## 2-Keto-gulonic acid

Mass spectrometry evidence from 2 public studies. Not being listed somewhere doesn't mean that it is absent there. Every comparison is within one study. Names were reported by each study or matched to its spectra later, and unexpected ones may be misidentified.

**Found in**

* A549 cells (Homo sapiens): 1 study
* A549 cells (Homo sapiens with Rickettsia parkeri): 1 study
* urine (Homo sapiens): 1 study